== MTA1, Metastasis associated 1, Bos taurus ==

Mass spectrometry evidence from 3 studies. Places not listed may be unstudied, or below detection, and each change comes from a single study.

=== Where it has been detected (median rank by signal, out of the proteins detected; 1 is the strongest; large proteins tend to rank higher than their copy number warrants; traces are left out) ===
* arcuate nucleus: no. 2100 of 4300 (1 study)
* anterior pituitary: no. 2200 of 3800 (1 study)

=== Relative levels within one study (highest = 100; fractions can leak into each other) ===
* endometrium decellularized extracellular matrix 100, ovarian medulla decellularized extracellular matrix 33, oviduct decellularized extracellular matrix 32

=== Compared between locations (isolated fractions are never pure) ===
* endometrium vs oviduct [Bos taurus decellularized extracellular matrix]: 3-fold higher (n=10)